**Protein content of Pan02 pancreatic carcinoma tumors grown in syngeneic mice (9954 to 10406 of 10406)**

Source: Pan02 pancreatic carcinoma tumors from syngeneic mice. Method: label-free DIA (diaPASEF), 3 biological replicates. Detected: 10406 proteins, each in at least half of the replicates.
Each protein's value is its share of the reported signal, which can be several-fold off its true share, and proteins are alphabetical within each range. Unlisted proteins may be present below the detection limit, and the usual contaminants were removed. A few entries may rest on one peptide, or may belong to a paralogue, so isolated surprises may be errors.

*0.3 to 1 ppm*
Gene	Name
Abca6	ATP-binding cassette sub-family A member 6
Abhd18	Protein ABHD18
Ablim2	Actin-binding LIM protein 2
Acnat1	Acyl-coenzyme A amino acid N-acyltransferase 1
Acvr1b	Activin receptor type-1B
Adam2	Disintegrin and metalloproteinase domain-containing protein 2
Afap1l2	Actin filament-associated protein 1-like 2
Afp	Alpha-fetoprotein
Akap5	A-kinase anchor protein 5
Alyref2	Aly/REF export factor 2
Angpt4	Angiopoietin-4
Ankrd33b	Ankyrin repeat domain-containing protein 33B
Ar	Androgen receptor
Arhgap11a	Rho GTPase-activating protein 11A
Arhgef37	Rho guanine nucleotide exchange factor 37
Arhgef39	Rho guanine nucleotide exchange factor 39
Arl5c	ADP-ribosylation factor-like protein 5C
Ash1l	Histone-lysine N-methyltransferase ASH1L
Atp13a4	Probable cation-transporting ATPase 13A4
B4galt4	Beta-1,4-galactosyltransferase 4
Bcorl1	BCL-6 corepressor-like protein 1
Bdp1	Transcription factor TFIIIB component B'' homolog
Bmp10	Bone morphogenetic protein 10
Bora	Protein aurora borealis
Ca12	Carbonic anhydrase 12
Cbx2	Chromobox protein homolog 2
Cc2d2a	Coiled-coil and C2 domain-containing protein 2A
Ccdc136	Coiled-coil domain-containing protein 136
Ccp110	Centriolar coiled-coil protein of 110 kDa
Cd300c2	CMRF-35-like molecule 4
Cd33	Myeloid cell surface antigen CD33
Cd83	CD83 antigen
Cdc14a	Dual specificity protein phosphatase CDC14A
Cdcp1	CUB domain-containing protein 1
Cdh2	Cadherin-2
Cemip	Cell migration-inducing and hyaluronan-binding protein
Cenpw	Centromere protein W
Cep120	Centrosomal protein of 120 kDa
Cep152	Centrosomal protein of 152 kDa
Cep95	Centrosomal protein of 95 kDa
Cer1	Cerberus
Cflar	CASP8 and FADD-like apoptosis regulator
Cilp	Cartilage intermediate layer protein 1
Clcn2	Chloride channel protein 2
Cmya5	Cardiomyopathy-associated protein 5
Cnih1	Protein cornichon homolog 1
Cnksr3	Connector enhancer of kinase suppressor of ras 3
Cnr2	Cannabinoid receptor 2
Cntrob	Centrobin
Comp	Cartilage oligomeric matrix protein
Corin	Atrial natriuretic peptide-converting enzyme
Cr2	Complement receptor type 2
Cracr2a	EF-hand calcium-binding domain-containing protein 4B
Cryba4	Beta-crystallin A4
Ctnna3	Catenin alpha-3
Cttnbp2	Cortactin-binding protein 2
Cxcr3	C-X-C chemokine receptor type 3
Cyp2j6	Cytochrome P450 2J6
Dapk2	Death-associated protein kinase 2
Dcaf12	DDB1- and CUL4-associated factor 12
Dcaf17	DDB1- and CUL4-associated factor 17
Deaf1	Deformed epidermal autoregulatory factor 1 homolog
Dhrs9	Dehydrogenase/reductase SDR family member 9
Disp1	Protein dispatched homolog 1
Disp2	Protein dispatched homolog 2
Dlg4	Disks large homolog 4
Dll4	Delta-like protein 4
Dmpk	Myotonin-protein kinase
Donson	Protein downstream neighbor of Son
Dusp10	Dual specificity protein phosphatase 10
Dzip1l	Cilium assembly protein DZIP1L
Ecscr	Endothelial cell-specific chemotaxis regulator
Egfl7	Epidermal growth factor-like protein 7
Egr3	Early growth response protein 3
Elf4	ETS-related transcription factor Elf-4
Elovl6	Very long chain fatty acid elongase 6
Endou	Uridylate-specific endoribonuclease
Enox2	Ecto-NOX disulfide-thiol exchanger 2
Epha5	Ephrin type-A receptor 5
Ercc6	DNA excision repair protein ERCC-6
Esrrb	Steroid hormone receptor ERR2
Faap20	Fanconi anemia core complex-associated protein 20
Faap24	Fanconi anemia core complex-associated protein 24
Fam117a	Protein FAM117A
Fam89a	Protein FAM89A
Fancm	Fanconi anemia group M protein homolog
Fat4	Protocadherin Fat 4
Fbxl12	F-box/LRR-repeat protein 12
Fcmr	Immunoglobulin mu Fc receptor
Fhod3	FH1/FH2 domain-containing protein 3
Flywch2	FLYWCH family member 2
Fnip2	Folliculin-interacting protein 2
Foxa2	Hepatocyte nuclear factor 3-beta
Fuz	Protein fuzzy homolog
Fv1	Friend virus susceptibility protein 1
G2e3	G2/M phase-specific E3 ubiquitin-protein ligase
Gas2l3	GAS2-like protein 3
Gdf2	Growth/differentiation factor 2
Ghr	Growth hormone receptor
Gipc3	PDZ domain-containing protein GIPC3
Glyctk	Glycerate kinase
Gnb1l	Guanine nucleotide-binding protein subunit beta-like protein 1
Gnb5	Guanine nucleotide-binding protein subunit beta-5
Gpa33	Cell surface A33 antigen
Gpank1	G patch domain and ankyrin repeat-containing protein 1
Gpm6a	Neuronal membrane glycoprotein M6-a
Gpr35	G-protein coupled receptor 35
Grap	GRB2-related adapter protein
Grb14	Growth factor receptor-bound protein 14
Grb7	Growth factor receptor-bound protein 7
Grem1	Gremlin-1
Grtp1	Growth hormone-regulated TBC protein 1
Gtf3c6	General transcription factor 3C polypeptide 6
Gypa	Glycophorin-A
Gypc	Glycophorin-C
Hddc3	Guanosine-3',5'-bis(diphosphate) 3'-pyrophosphohydrolase MESH1
Higd2a	HIG1 domain family member 2A
Hnf1b	Hepatocyte nuclear factor 1-beta
Hook1	Protein Hook homolog 1
Hoxa5/Hoxb5	Homeobox protein Hox-A5
IGHE	Immunoglobulin heavy constant epsilon
Ikzf2	Zinc finger protein Helios
Il18bp	Interleukin-18-binding protein
Il1rl2	Interleukin-1 receptor-like 2
Ilrun	Protein ILRUN
Inpp5j	Phosphatidylinositol 4,5-bisphosphate 5-phosphatase A
Insig1	Insulin-induced gene 1 protein
Insyn2a	Inhibitory synaptic factor 2A
Ipmk	Inositol polyphosphate multikinase
Ipp	Actin-binding protein IPP
Kank4	KN motif and ankyrin repeat domain-containing protein 4
Katnbl1	KATNB1-like protein 1
Katnip	Katanin-interacting protein
Kcnh2	Voltage-gated inwardly rectifying potassium channel KCNH2
Kdr	Vascular endothelial growth factor receptor 2
Kel	Kell blood group glycoprotein homolog
Kiaa0753	Protein moonraker
Klf10	Krueppel-like factor 10
Kmt2c	Histone-lysine N-methyltransferase 2C
Kmt5b	Histone-lysine N-methyltransferase KMT5B
L3mbtl1	Lethal(3)malignant brain tumor-like protein 1
Lcmt2	tRNA wybutosine-synthesizing protein 4
Lepr	Leptin receptor
Lrfn4	Leucine-rich repeat and fibronectin type-III domain-containing protein 4
Lysmd1	LysM and putative peptidoglycan-binding domain-containing protein 1
Map6	Microtubule-associated protein 6
Mcm8	DNA helicase MCM8
Mdga1	MAM domain-containing glycosylphosphatidylinositol anchor protein 1
Mettl23	Histone-arginine methyltransferase METTL23
Mettl4	N(6)-adenine-specific methyltransferase METTL4
Mfhas1	Malignant fibrous histiocytoma-amplified sequence 1 homolog
Mgat4c	Alpha-1,3-mannosyl-glycoprotein 4-beta-N-acetylglucosaminyltransferase C
Mlx	Max-like protein X
Mmgt2	Membrane magnesium transporter 2
Mmp23	Matrix metalloproteinase-23
Mmrn1	Multimerin-1
Morc4	MORC family CW-type zinc finger protein 4
Mplkip	M-phase-specific PLK1-interacting protein
Ms4a3	Membrane-spanning 4-domains subfamily A member 3
Mylk2	Myosin light chain kinase 2, skeletal/cardiac muscle
Mypn	Myopalladin
N4bp2l2	NEDD4-binding protein 2-like 2
Naa60	N-alpha-acetyltransferase 60
Nfkbid	NF-kappa-B inhibitor delta
Nfya	Nuclear transcription factor Y subunit alpha
Notch4	Neurogenic locus notch homolog protein 4
Npat	Protein NPAT
Nprl2	GATOR1 complex protein NPRL2
Nrif2	Neurotrophin receptor-interacting factor 2
Nuak1	NUAK family SNF1-like kinase 1
Nucks1	Nuclear ubiquitous casein and cyclin-dependent kinase substrate 1
Nudt6	Nucleoside diphosphate-linked moiety X motif 6
Olfml2a	Olfactomedin-like protein 2A
Omd	Osteomodulin
Otud1	OTU domain-containing protein 1
P01851	T-cell receptor beta-2 chain C region
Pax5	Paired box protein Pax-5
PcgF3	Polycomb group RING finger protein 3
Pclaf	PCNA-associated factor
Pcnx1	Pecanex-like protein 1
Pde11a	Dual 3',5'-cyclic-AMP and -GMP phosphodiesterase 11A
Pgbd5	PiggyBac transposable element-derived protein 5
Pigr	Polymeric immunoglobulin receptor
Pja1	E3 ubiquitin-protein ligase Praja-1
Pkp1	Plakophilin-1
Plce1	1-phosphatidylinositol 4,5-bisphosphate phosphodiesterase epsilon-1
Poc1b	POC1 centriolar protein homolog B
Pou4f2	POU domain, class 4, transcription factor 2
Ppp1r15b	Protein phosphatase 1 regulatory subunit 15B
Ppp1r16a	Protein phosphatase 1 regulatory subunit 16A
Prdm15	PR domain zinc finger protein 15
Prr5	Proline-rich protein 5
Prrx1	Paired mesoderm homeobox protein 1
Ptpn22	Tyrosine-protein phosphatase non-receptor type 22
Ptprt	Receptor-type tyrosine-protein phosphatase T
Pxmp2	Peroxisomal membrane protein 2
Q9CQ90	Uncharacterized protein C9orf85 homolog
Q9CRW3	UPF0538 protein C2orf76 homolog
Rab17	Ras-related protein Rab-17
Ramp2	Receptor activity-modifying protein 2
Ranbp17	Ran-binding protein 17
Rapgef4	Rap guanine nucleotide exchange factor 4
Rasgef1b	Ras-GEF domain-containing family member 1B
Rasgrp1	RAS guanyl-releasing protein 1
Rasgrp4	RAS guanyl-releasing protein 4
Rasl12	Ras-like protein family member 12
Rbis	Ribosomal biogenesis factor
Rfxap	Regulatory factor X-associated protein
Rmi1	RecQ-mediated genome instability protein 1
Rnf10	E3 ubiquitin-protein ligase RNF10
Rnf169	E3 ubiquitin-protein ligase RNF169
S100a14	Protein S100-A14
Sapcd2	Suppressor APC domain-containing protein 2
Sbk2	Serine/threonine-protein kinase SBK2
Sdc3	Syndecan-3
Sema6a	Semaphorin-6A
Senp2	Sentrin-specific protease 2
Serpina3g	Serine protease inhibitor A3G
Sgca	Alpha-sarcoglycan
Sh2d1a	SH2 domain-containing protein 1A
Shf	SH2 domain-containing adapter protein F
Shisa5	Protein shisa-5
Shq1	Protein SHQ1 homolog
Shroom1	Protein Shroom1
Shroom2	Protein Shroom2
Siglec5	Sialic acid-binding Ig-like lectin 5
Slc18b1	MFS-type transporter SLC18B1
Slc25a23	Mitochondrial adenyl nucleotide antiporter SLC25A23
Slc26a6	Solute carrier family 26 member 6
Slc2a9	Solute carrier family 2, facilitated glucose transporter member 9
Slc35f2	Solute carrier family 35 member F2
Slc50a1	Sugar transporter SWEET1
Slc9c1	Solute carrier family 9 member C1
Slx4ip	Protein SLX4IP
Snapc2	snRNA-activating protein complex subunit 2
Snrnp35	U11/U12 small nuclear ribonucleoprotein 35 kDa protein
Spire2	Protein spire homolog 2
Spring1	SREBP regulating gene protein
Sspo	SCO-spondin
St8sia4	CMP-N-acetylneuraminate-poly-alpha-2,8-sialyltransferase
Sulf2	Extracellular sulfatase Sulf-2
Sytl2	Synaptotagmin-like protein 2
Sytl4	Synaptotagmin-like protein 4
Taf1c	TATA box-binding protein-associated factor RNA polymerase I subunit C
Tamalin	General receptor for phosphoinositides 1-associated scaffold protein
Tasor2	Protein TASOR 2
Tatdn3	Putative deoxyribonuclease TATDN3
Tbccd1	TBCC domain-containing protein 1
Tcf3	Transcription factor E2-alpha
Tepsin	AP-4 complex accessory subunit Tepsin
Tet2	Methylcytosine dioxygenase TET2
Tet3	Methylcytosine dioxygenase TET3
Tex9	Testis-expressed protein 9
Tiam2	Rho guanine nucleotide exchange factor TIAM2
Tlnrd1	Talin rod domain-containing protein 1
Tmc8	Transmembrane channel-like protein 8
Tmem134	Transmembrane protein 134
Tmem40	Transmembrane protein 40
Tmem51	Transmembrane protein 51
Tnfrsf4	Tumor necrosis factor receptor superfamily member 4
Tnfsf12	Tumor necrosis factor ligand superfamily member 12
Trerf1	Transcriptional-regulating factor 1
Trim66	Tripartite motif-containing protein 66
Trmt13	tRNA:m(4)X modification enzyme TRM13 homolog
Tspan7	Tetraspanin-7
Tube1	Tubulin epsilon chain
Tubg2	Tubulin gamma-2 chain
Tyrobp	TYRO protein tyrosine kinase-binding protein
Ubn1	Ubinuclein-1
Ucp2	Dicarboxylate carrier UCP2
Uqcc6	Ubiquinol-cytochrome c reductase complex assembly factor 6
Ust	Uronyl 2-sulfotransferase
Vangl2	Vang-like protein 2
Wbp1l	WW domain binding protein 1-like
Wdr83os	PAT complex subunit Asterix
Wsb1	WD repeat and SOCS box-containing protein 1
Wwc1	Protein KIBRA
Yju2b	Probable splicing factor YJU2B
Zbtb3	Zinc finger and BTB domain-containing protein 3
Zbtb41	Zinc finger and BTB domain-containing protein 41
Zbtb48	Zinc finger and BTB domain-containing protein 48
Zbtb5	Zinc finger and BTB domain-containing protein 5
Zc3h3	Zinc finger CCCH domain-containing protein 3
Zc3h6	Zinc finger CCCH domain-containing protein 6
Zfand2a	AN1-type zinc finger protein 2A
Zfp36	mRNA decay activator protein ZFP36
Zfp37	Zinc finger protein 37
Zfpm2	Zinc finger protein ZFPM2
Zfta	Zinc finger translocation-associated protein
Zic1/Zic3/Zic5	Zinc finger protein ZIC 1
Zmat1	Zinc finger matrin-type protein 1
Znf32	Zinc finger protein 32
Znf526	Zinc finger protein 526
Znf568	Zinc finger protein 568
Znf710	Zinc finger protein 710
Zswim9	Uncharacterized protein ZSWIM9
Zup1	Zinc finger-containing ubiquitin peptidase 1

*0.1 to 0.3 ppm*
Symbol	Name
Abca13	ATP-binding cassette sub-family A member 13
Abtb1	Ankyrin repeat and BTB/POZ domain-containing protein 1
Acvr2a	Activin receptor type-2A
Aff1	AF4/FMR2 family member 1
Ankrd9	Ankyrin repeat domain-containing protein 9
Aplnr	Apelin receptor
Armcx2	Armadillo repeat-containing X-linked protein 2
Atg9b	Autophagy-related protein 9B
Batf2	Basic leucine zipper transcriptional factor ATF-like 2
Btc	Probetacellulin
Casp8ap2	CASP8-associated protein 2
Ccnf	Cyclin-F
Cdx2	Homeobox protein CDX-2
Cebpd	CCAAT/enhancer-binding protein delta
Cecr2	Chromatin remodeling regulator CECR2
Celsr2	Cadherin EGF LAG seven-pass G-type receptor 2
Cep83	Centrosomal protein of 83 kDa
Ces2c	Acylcarnitine hydrolase
Chrd	Chordin
Chst15	Carbohydrate sulfotransferase 15
Cmc4	Cx9C motif-containing protein 4
Cpm	Carboxypeptidase M
Cxxc5	CXXC-type zinc finger protein 5
Dedd	Death effector domain-containing protein
Dyrk1b	Dual specificity tyrosine-phosphorylation-regulated kinase 1B
Dyrk2	Dual specificity tyrosine-phosphorylation-regulated kinase 2
Efcab7	EF-hand calcium-binding domain-containing protein 7
Eid1	EP300-interacting inhibitor of differentiation 1
Eps8l3	Epidermal growth factor receptor kinase substrate 8-like protein 3
Foxq1	Forkhead box protein Q1
Fut4	Alpha-(1,3)-fucosyltransferase 4
Gcna	Germ cell nuclear acidic protein
Gpc3	Glypican-3
Hamp	Hepcidin
Has2	Hyaluronan synthase 2
Hipk3	Homeodomain-interacting protein kinase 3
Hus1b	Checkpoint protein HUS1B
Igdcc4	Immunoglobulin superfamily DCC subclass member 4
Jakmip1	Janus kinase and microtubule-interacting protein 1
Jam2	Junctional adhesion molecule B
Kcnt1	Potassium channel subfamily T member 1
Kcnu1	Potassium channel subfamily U member 1
Kcp	Kielin/chordin-like protein
Kctd2	BTB/POZ domain-containing protein KCTD2
Kif5c	Kinesin heavy chain isoform 5C
Klrg1	Killer cell lectin-like receptor subfamily G member 1
Lad1	Ladinin-1
Lat	Linker for activation of T-cells family member 1
Lfng	Beta-1,3-N-acetylglucosaminyltransferase lunatic fringe
Mapk6	Mitogen-activated protein kinase 6
Mapt	Microtubule-associated protein tau
Marchf1	E3 ubiquitin-protein ligase MARCHF1
Mcm9	DNA helicase MCM9
Mctp2	Multiple C2 and transmembrane domain-containing protein 2
Mrpl34	Large ribosomal subunit protein bL34m
Mt3	Metallothionein-3
Mutyh	Adenine DNA glycosylase
Myo15a	Unconventional myosin-XV
Napepld	N-acyl-phosphatidylethanolamine-hydrolyzing phospholipase D
Negr1	Neuronal growth regulator 1
Nell2	Protein kinase C-binding protein NELL2
Neurl2	Neuralized-like protein 2
Nkd1	Protein naked cuticle homolog 1
Nlrp1b	NACHT, LRR and PYD domains-containing protein 1b allele 2
Ogfrl1	Opioid growth factor receptor-like protein 1
P0C913	Overexpressed in colon carcinoma 1 protein homolog
Pak3	Serine/threonine-protein kinase PAK 3
Pard3b	Partitioning defective 3 homolog B
Per3	Period circadian protein homolog 3
Pheta2	Sesquipedalian-2
Pimreg	Protein PIMREG
Ppp1r3f	Protein phosphatase 1 regulatory subunit 3F
Prex2	Phosphatidylinositol 3,4,5-trisphosphate-dependent Rac exchanger 2 protein
Prkcq	Protein kinase C theta type
Pyurf	Protein preY, mitochondrial
Rad54b	DNA repair and recombination protein RAD54B
Rbak	RB-associated KRAB zinc finger protein
Rims2	Regulating synaptic membrane exocytosis protein 2
Rpgr	X-linked retinitis pigmentosa GTPase regulator
S100b	Protein S100-B
Scube2	Signal peptide, CUB and EGF-like domain-containing protein 2
Septin3	Neuronal-specific septin-3
Shroom3	Protein Shroom3
Slc19a3	Thiamine transporter 2
Slc24a4	Sodium/potassium/calcium exchanger 4
Slc39a4	Zinc transporter ZIP4
Slc4a11	Solute carrier family 4 member 11
Slc4a4	Electrogenic sodium bicarbonate cotransporter 1
Slf1	SMC5-SMC6 complex localization factor protein 1
Smim11	Small integral membrane protein 11
Soat2	Sterol O-acyltransferase 2
Spag1	Sperm-associated antigen 1
Stk40	Serine/threonine-protein kinase 40
Syn1	Synapsin-1
Syn3	Synapsin-3
Syt8	Synaptotagmin-8
Tacstd2	Tumor-associated calcium signal transducer 2
Themis	Protein THEMIS
Tmco4	Transmembrane and coiled-coil domain-containing protein 4
Ttbk2	Tau-tubulin kinase 2
Ttc39a	Tetratricopeptide repeat protein 39A
Ubxn2a	UBX domain-containing protein 2A
Unc80	Protein unc-80 homolog
Usp26	Ubiquitin carboxyl-terminal hydrolase 26
Vegfd	Vascular endothelial growth factor D
Vil1	Villin-1
Vmn2r26	Vomeronasal type-2 receptor 26
Vstm4	V-set and transmembrane domain-containing protein 4
Zbtb17	Zinc finger and BTB domain-containing protein 17
Zdhhc9	Palmitoyltransferase ZDHHC9
Zfp1	Zinc finger protein 1
Zfp14	Zinc finger protein 14
Zfp54	Zinc finger protein 54
Znf423	Zinc finger protein 423
Znf445	Zinc finger protein 445
Znf653	Zinc finger protein 653

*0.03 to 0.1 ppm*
Symbol	Name
Adamts7	A disintegrin and metalloproteinase with thrombospondin motifs 7
Amy2a5	Pancreatic alpha-amylase 2a5
Ccdc39	Coiled-coil domain-containing protein 39
Cckar	Cholecystokinin receptor type A
Cep164	Centrosomal protein of 164 kDa
Cysrt1	Cysteine-rich tail protein 1
Efna3	Ephrin-A3
Gdf15	Growth/differentiation factor 15
Homez	Homeobox and leucine zipper protein Homez
Igfbp2	Insulin-like growth factor-binding protein 2
Kcnk18	Potassium channel subfamily K member 18
Lsr	Lipolysis-stimulated lipoprotein receptor
Ngfr	Tumor necrosis factor receptor superfamily member 16
Nwd1	NACHT domain- and WD repeat-containing protein 1
Pappa	Pappalysin-1
Q8K1L6	Uncharacterized protein C16orf74 homolog
Q8R3C1	Uncharacterized protein C2orf42 homolog
Rapsn	43 kDa receptor-associated protein of the synapse
Rnf217	E3 ubiquitin-protein ligase RNF217
Sall3	Sal-like protein 3
Slc1a2	Excitatory amino acid transporter 2
Stk32c	Serine/threonine-protein kinase 32C
Stk33	Serine/threonine-protein kinase 33
Tdrd12	Putative ATP-dependent RNA helicase TDRD12
Tektl1	Tektin-like protein 1
Tgfa	Protransforming growth factor alpha
Tnfrsf21	Tumor necrosis factor receptor superfamily member 21
Tp63	Tumor protein 63
Tshz2	Teashirt homolog 2
Utf1	Undifferentiated embryonic cell transcription factor 1
Xk	Endoplasmic reticulum membrane adapter protein XK
Zbtb6	Zinc finger and BTB domain-containing protein 6
Znf271	Zinc finger protein 271
Znf436	Zinc finger protein 436
Zscan20	Zinc finger and SCAN domain-containing protein 20

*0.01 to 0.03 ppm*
Gene	Name
Eomes	Eomesodermin homolog
Folr1	Folate receptor alpha
Smco2	Single-pass membrane and coiled-coil domain-containing protein 2
Syce2	Synaptonemal complex central element protein 2

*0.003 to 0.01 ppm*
Symbol	Name
Sele	E-selectin